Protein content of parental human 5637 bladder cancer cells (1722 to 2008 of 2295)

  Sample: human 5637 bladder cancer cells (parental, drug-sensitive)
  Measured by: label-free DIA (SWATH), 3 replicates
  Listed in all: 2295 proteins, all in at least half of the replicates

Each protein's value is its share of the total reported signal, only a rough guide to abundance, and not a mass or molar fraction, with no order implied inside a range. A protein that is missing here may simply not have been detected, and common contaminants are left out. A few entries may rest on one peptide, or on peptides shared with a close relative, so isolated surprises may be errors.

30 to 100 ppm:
  ABI1 (Abl interactor 1)
  ACADVL (Very long-chain specific acyl-CoA dehydrogenase, mitochondrial)
  ACTA1 (Actin, alpha skeletal muscle)
  ACY1 (Aminoacylase-1)
  ADAR (Double-stranded RNA-specific adenosine deaminase)
  ADD1 (Alpha-adducin)
  AGTRAP (Type-1 angiotensin II receptor-associated protein)
  AK3 (GTP:AMP phosphotransferase AK3, mitochondrial)
  AKAP12 (A-kinase anchor protein 12)
  AKR1A1 (Aldo-keto reductase family 1 member A1)
  ALCAM (CD166 antigen)
  ALDH3A2 (Aldehyde dehydrogenase family 3 member A2)
  ALDH4A1 (Delta-1-pyrroline-5-carboxylate dehydrogenase, mitochondrial)
  AMPD2 (AMP deaminase 2)
  ANAPC7 (Anaphase-promoting complex subunit 7)
  ANKFY1 (Rabankyrin-5)
  ANKRD50 (Ankyrin repeat domain-containing protein 50)
  AP1G1 (AP-1 complex subunit gamma-1)
  AP2A2 (AP-2 complex subunit alpha-2)
  AP2B1 (AP-2 complex subunit beta)
  ARFGEF1 (Brefeldin A-inhibited guanine nucleotide-exchange protein 1)
  ARID1A (AT-rich interactive domain-containing protein 1A)
  ASPSCR1 (Tether containing UBX domain for GLUT4)
  ATP2C1 (Calcium-transporting ATPase type 2C member 1)
  ATP5MF (ATP synthase F(0) complex subunit f, mitochondrial)
  ATP6V0D1 (V-type proton ATPase subunit d 1)
  ATP6V1H (V-type proton ATPase subunit H)
  AVL9 (Late secretory pathway protein AVL9 homolog)
  BCAR1 (Breast cancer anti-estrogen resistance protein 1)
  BID (BH3-interacting domain death agonist)
  BZW1 (eIF5-mimic protein 2)
  CASP8 (Caspase-8)
  CC2D1A (Coiled-coil and C2 domain-containing protein 1A)
  CCDC22 (Coiled-coil domain-containing protein 22)
  CCDC6 (Coiled-coil domain-containing protein 6)
  CD47 (Leukocyte surface antigen CD47)
  CD59 (CD59 glycoprotein)
  CDC16 (Cell division cycle protein 16 homolog)
  CDH1 (Cadherin-1)
  CHMP6 (Charged multivesicular body protein 6)
  CIAO1 (Probable cytosolic iron-sulfur protein assembly protein CIAO1)
  CKAP4 (Cytoskeleton-associated protein 4)
  CLASP1 (CLIP-associating protein 1)
  CLIP1 (CAP-Gly domain-containing linker protein 1)
  CLUH (Clustered mitochondria protein homolog)
  COASY (Bifunctional coenzyme A synthase)
  COMMD3 (COMM domain-containing protein 3)
  COPB1 (Coatomer subunit beta)
  COPG1 (Coatomer subunit gamma-1)
  COQ8A (Atypical kinase COQ8A, mitochondrial)
  COX5B (Cytochrome c oxidase subunit 5B, mitochondrial)
  CPNE1 (Copine-1)
  CPSF2 (Cleavage and polyadenylation specificity factor subunit 2)
  CRYZ (Quinone oxidoreductase)
  CSE1L (Exportin-2)
  CSK (Tyrosine-protein kinase CSK)
  CTSA (Lysosomal protective protein)
  CUL1 (Cullin-1)
  CUL4A (Cullin-4A)
  CYB5R1 (NADH-cytochrome b5 reductase 1)
  DAP3 (Small ribosomal subunit protein mS29)
  DCPS (m7GpppX diphosphatase)
  DCTN4 (Dynactin subunit 4)
  DES (Desmin)
  DHX36 (ATP-dependent DNA/RNA helicase DHX36)
  DHX38 (Pre-mRNA-splicing factor ATP-dependent RNA helicase PRP16)
  DNAJC8 (DnaJ homolog subfamily C member 8)
  DUSP23 (Dual specificity protein phosphatase 23)
  ECHDC1 (Ethylmalonyl-CoA decarboxylase)
  EEA1 (Early endosome antigen 1)
  EHD2 (EH domain-containing protein 2)
  EIF2B2 (Translation initiation factor eIF2B subunit beta)
  EIF2S3 (Eukaryotic translation initiation factor 2 subunit 3)
  ELF1 (ETS-related transcription factor Elf-1)
  ELOC (Elongin-C)
  ELP1 (Elongator complex protein 1)
  EML4 (Echinoderm microtubule-associated protein-like 4)
  EPB41L2 (Band 4.1-like protein 2)
  ETFB (Electron transfer flavoprotein subunit beta)
  EXOC3 (Exocyst complex component 3)
  F13A1 (Coagulation factor XIII A chain)
  FAH (Fumarylacetoacetase)
  FAM83B (Protein FAM83B)
  FAM83H (Protein FAM83H)
  FDXR (NADPH:adrenodoxin oxidoreductase, mitochondrial)
  FKBP8 (Peptidyl-prolyl cis-trans isomerase FKBP8)
  FNTA (Protein farnesyltransferase/geranylgeranyltransferase type-1 subunit alpha)
  GAA (Lysosomal alpha-glucosidase)
  GABPA (GA-binding protein alpha chain)
  GAPVD1 (GTPase-activating protein and VPS9 domain-containing protein 1)
  GCLC (Glutamate--cysteine ligase catalytic subunit)
  GET4 (Golgi to ER traffic protein 4 homolog)
  GFUS (GDP-L-fucose synthase)
  GIT1 (ARF GTPase-activating protein GIT1)
  GLS (Glutaminase kidney isoform, mitochondrial)
  GLUD1 (Glutamate dehydrogenase 1, mitochondrial)
  GNB4 (Guanine nucleotide-binding protein subunit beta-4)
  GOLGA3 (Golgin subfamily A member 3)
  GOLM1 (Golgi membrane protein 1)
  GOLPH3 (Golgi phosphoprotein 3)
  GPAA1 (GPI-anchor transamidase component GPAA1)
  GTF2B (Transcription initiation factor IIB)
  GYG1 (Glycogenin-1)
  HEBP1 (Heme-binding protein 1)
  HEXB (Beta-hexosaminidase subunit beta)
  HIBCH (3-hydroxyisobutyryl-CoA hydrolase, mitochondrial)
  HIF1AN (Hypoxia-inducible factor 1-alpha inhibitor)
  HMG20A (High mobility group protein 20A)
  HP1BP3 (Heterochromatin protein 1-binding protein 3)
  HS1BP3 (HCLS1-binding protein 3)
  HSDL2 (Hydroxysteroid dehydrogenase-like protein 2)
  HUWE1 (E3 ubiquitin-protein ligase HUWE1)
  IFI16 (Gamma-interferon-inducible protein 16)
  IGF2BP3 (Insulin-like growth factor 2 mRNA-binding protein 3)
  IGFBP3 (Insulin-like growth factor-binding protein 3)
  IPO7 (Importin-7)
  IRF2BPL (Probable E3 ubiquitin-protein ligase IRF2BPL)
  IRGQ (Immunity-related GTPase family Q protein)
  ITGB1 (Integrin beta-1)
  JAG1 (Protein jagged-1)
  KLC4 (Kinesin light chain 4)
  LAMC1 (Laminin subunit gamma-1)
  LAMP2 (Lysosome-associated membrane glycoprotein 2)
  LARP7 (La-related protein 7)
  LGALS1 (Galectin-1)
  LIMD1 (LIM domain-containing protein 1)
  LLGL1 (Lethal(2) giant larvae protein homolog 1)
  LMAN2 (Vesicular integral-membrane protein VIP36)
  LRRFIP1 (Leucine-rich repeat flightless-interacting protein 1)
  LRRFIP2 (Leucine-rich repeat flightless-interacting protein 2)
  LUC7L (Putative RNA-binding protein Luc7-like 1)
  M6PR (Cation-dependent mannose-6-phosphate receptor)
  MAP2K2 (Dual specificity mitogen-activated protein kinase kinase 2)
  MAPK1 (Mitogen-activated protein kinase 1)
  MAPK14 (Mitogen-activated protein kinase 14)
  METAP1 (Methionine aminopeptidase 1)
  METAP2 (Methionine aminopeptidase 2)
  MICOS13 (MICOS complex subunit MIC13)
  MOCS2 (Molybdopterin synthase catalytic subunit)
  MRPS28 (Small ribosomal subunit protein bS1m)
  MSI2 (RNA-binding protein Musashi homolog 2)
  NCAPG (Condensin complex subunit 3)
  NCBP1 (Nuclear cap-binding protein subunit 1)
  NCK2 (Cytoplasmic protein NCK2)
  NDRG1 (Protein NDRG1)
  NDRG3 (Protein NDRG3)
  NDUFA10 (NADH dehydrogenase [ubiquinone] 1 alpha subcomplex subunit 10, mitochondrial)
  NDUFA2 (NADH dehydrogenase [ubiquinone] 1 alpha subcomplex subunit 2)
  NDUFS1 (NADH-ubiquinone oxidoreductase 75 kDa subunit, mitochondrial)
  NDUFS2 (NADH dehydrogenase [ubiquinone] iron-sulfur protein 2, mitochondrial)
  NDUFS8 (NADH dehydrogenase [ubiquinone] iron-sulfur protein 8, mitochondrial)
  NHERF2 (Na(+)/H(+) exchange regulatory cofactor NHE-RF2)
  NHLRC2 (NHL repeat-containing protein 2)
  NIBAN2 (Protein Niban 2)
  NID1 (Nidogen-1)
  NLN (Neurolysin, mitochondrial)
  NOC4L (Nucleolar complex protein 4 homolog)
  NOP56 (Nucleolar protein 56)
  NUDT19 (Acyl-coenzyme A diphosphatase NUDT19)
  NUDT2 (Bis(5'-nucleosyl)-tetraphosphatase [asymmetrical])
  NUP37 (Nucleoporin Nup37)
  NUP54 (Nucleoporin p54)
  NUP85 (Nuclear pore complex protein Nup85)
  OGFR (Opioid growth factor receptor)
  OGT (UDP-N-acetylglucosamine--peptide N-acetylglucosaminyltransferase 110 kDa subunit)
  OSBP (Oxysterol-binding protein 1)
  OSGEP (tRNA N6-adenosine threonylcarbamoyltransferase)
  PARP4 (Protein mono-ADP-ribosyltransferase PARP4)
  PAWR (PRKC apoptosis WT1 regulator protein)
  PCYOX1 (Prenylcysteine oxidase 1)
  PDIA5 (Protein disulfide-isomerase A5)
  PDS5A (Sister chromatid cohesion protein PDS5 homolog A)
  PEG10 (Retrotransposon-derived protein PEG10)
  PGRMC1 (Membrane-associated progesterone receptor component 1)
  PGRMC2 (Membrane-associated progesterone receptor component 2)
  PHIP (PH-interacting protein)
  PIN1 (Peptidyl-prolyl cis-trans isomerase NIMA-interacting 1)
  PLOD3 (Multifunctional procollagen lysine hydroxylase and glycosyltransferase LH3)
  PMPCB (Mitochondrial-processing peptidase subunit beta)
  PNKP (Bifunctional polynucleotide phosphatase/kinase)
  POF1B (Protein POF1B)
  POLDIP3 (Polymerase delta-interacting protein 3)
  POLR2B (DNA-directed RNA polymerase II subunit RPB2)
  POLR2G (DNA-directed RNA polymerase II subunit RPB7)
  PPFIA1 (Liprin-alpha-1)
  PPIE (Peptidyl-prolyl cis-trans isomerase E)
  PPM1A (Protein phosphatase 1A)
  PPP1R8 (Nuclear inhibitor of protein phosphatase 1)
  PPP6R1 (Serine/threonine-protein phosphatase 6 regulatory subunit 1)
  PRKAA1 (5'-AMP-activated protein kinase catalytic subunit alpha-1)
  PRKAR2B (cAMP-dependent protein kinase type II-beta regulatory subunit)
  PRKRA (Interferon-inducible double-stranded RNA-dependent protein kinase activator A)
  PRMT5 (Protein arginine N-methyltransferase 5)
  PRP4K (Serine/threonine-protein kinase PRP4 homolog)
  PRPF6 (Pre-mRNA-processing factor 6)
  PRPF8 (Pre-mRNA-processing-splicing factor 8)
  PRPS2 (Ribose-phosphate pyrophosphokinase 2)
  PRRC2A (Protein PRRC2A)
  PSMD6 (26S proteasome non-ATPase regulatory subunit 6)
  PSMD8 (26S proteasome non-ATPase regulatory subunit 8)
  PSMG1 (Proteasome assembly chaperone 1)
  PTPN11 (Tyrosine-protein phosphatase non-receptor type 11)
  PTPN23 (Tyrosine-protein phosphatase non-receptor type 23)
  PURB (Transcriptional regulator protein Pur-beta)
  QTRT2 (Queuine tRNA-ribosyltransferase accessory subunit 2)
  RAB10 (Ras-related protein Rab-10)
  RAB14 (Ras-related protein Rab-14)
  RABEP2 (Rab GTPase-binding effector protein 2)
  RAI14 (Ankycorbin)
  RANBP2 (E3 SUMO-protein ligase RanBP2)
  RBBP5 (Retinoblastoma-binding protein 5)
  RBMS1 (RNA-binding motif, single-stranded-interacting protein 1)
  RBPMS (RNA-binding protein with multiple splicing)
  RDX (Radixin)
  REPS1 (RalBP1-associated Eps domain-containing protein 1)
  RFTN1 (Raftlin)
  RIC8A (Chaperone Ric-8A)
  RPA3 (Replication protein A 14 kDa subunit)
  SAE1 (SUMO-activating enzyme subunit 1)
  SAMHD1 (Deoxynucleoside triphosphate triphosphohydrolase SAMHD1)
  SAP18 (Histone deacetylase complex subunit SAP18)
  SCAMP1 (Secretory carrier-associated membrane protein 1)
  SCFD1 (Sec1 family domain-containing protein 1)
  SCP2 (Sterol carrier protein 2)
  SCYL1 (N-terminal kinase-like protein)
  SEC24B (Protein transport protein Sec24B)
  SEPTIN6 (Septin-6)
  SERPINB1 (Leukocyte elastase inhibitor)
  SHPK (Sedoheptulokinase)
  SHTN1 (Shootin-1)
  SLC25A11 (Mitochondrial 2-oxoglutarate/malate carrier protein)
  SLIRP (SRA stem-loop-interacting RNA-binding protein, mitochondrial)
  SMAD2 (Mothers against decapentaplegic homolog 2)
  SMARCA5 (SWI/SNF-related matrix-associated actin-dependent regulator of chromatin subfamily A member 5)
  SMARCC2 (SWI/SNF complex subunit SMARCC2)
  SMC1A (Structural maintenance of chromosomes protein 1A)
  SMS (Spermine synthase)
  SNF8 (Vacuolar-sorting protein SNF8)
  SNTB2 (Beta-2-syntrophin)
  SRA1 (Steroid receptor RNA activator 1)
  SRM (Spermidine synthase)
  SRPK1 (SRSF protein kinase 1)
  SSH3 (Protein phosphatase Slingshot homolog 3)
  SSR4 (Translocon-associated protein subunit delta)
  STAT1 (Signal transducer and activator of transcription 1-alpha/beta)
  STAT3 (Signal transducer and activator of transcription 3)
  STRN (Striatin)
  STX7 (Syntaxin-7)
  STXBP3 (Syntaxin-binding protein 3)
  SUCLA2 (Succinate--CoA ligase [ADP-forming] subunit beta, mitochondrial)
  SUMF2 (Inactive C-alpha-formylglycine-generating enzyme 2)
  SVIL (Supervillin)
  TBL3 (Transducin beta-like protein 3)
  TFAM (Transcription factor A, mitochondrial)
  THOC6 (THO complex subunit 6)
  TIAL1 (Nucleolysin TIAR)
  TIGAR (Fructose-2,6-bisphosphatase TIGAR)
  TIMM44 (Mitochondrial import inner membrane translocase subunit TIM44)
  TIMM9 (Mitochondrial import inner membrane translocase subunit Tim9)
  TINAGL1 (Tubulointerstitial nephritis antigen-like)
  TM9SF3 (Transmembrane 9 superfamily member 3)
  TMA16 (Translation machinery-associated protein 16)
  TMX1 (Thioredoxin-related transmembrane protein 1)
  TNS1 (Tensin-1)
  TPMT (Thiopurine S-methyltransferase)
  TRIOBP (TRIO and F-actin-binding protein)
  TRMT5 (tRNA (guanine(37)-N(1))-methyltransferase)
  TSC22D2 (TSC22 domain family protein 2)
  TSR1 (Pre-rRNA-processing protein TSR1 homolog)
  TWF2 (Twinfilin-2)
  UBR4 (E3 ubiquitin-protein ligase UBR4)
  UFL1 (E3 UFM1-protein ligase 1)
  UNC13D (Protein unc-13 homolog D)
  UPP1 (Uridine phosphorylase 1)
  UQCRB (Cytochrome b-c1 complex subunit 7)
  USP15 (Ubiquitin carboxyl-terminal hydrolase 15)
  USP5 (Ubiquitin carboxyl-terminal hydrolase 5)
  USP8 (Ubiquitin carboxyl-terminal hydrolase 8)
  VDAC1 (Non-selective voltage-gated ion channel VDAC1)
  VPS26A (Vacuolar protein sorting-associated protein 26A)
  VPS26B (Vacuolar protein sorting-associated protein 26B)
  VPS45 (Vacuolar protein sorting-associated protein 45)
  WBP2 (WW domain-binding protein 2)
  WFDC2 (WAP four-disulfide core domain protein 2)
  YBX1 (Y-box-binding protein 1)
  YIPF5 (Protein YIPF5)
  ZFPL1 (Zinc finger protein-like 1)